LOC123188198 – Uncharacterized protein, Triticum aestivum [A0A3B6AUV6]

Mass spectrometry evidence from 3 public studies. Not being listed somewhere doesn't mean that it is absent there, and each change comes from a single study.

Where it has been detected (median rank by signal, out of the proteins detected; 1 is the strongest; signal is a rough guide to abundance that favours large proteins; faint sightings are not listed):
root: #790 of 6100 (1 study)
leaf: #1000 of 4100 (1 study)
sourdough bread (microbial community with Triticum aestivum): #1300 of 1800 (1 study)

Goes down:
drought (20% PEG-6000, 8 days) vs control — leaves of hydroponically grown wheat seedlings (cultivar Leningradskaya 6) — 1.7× (n=3)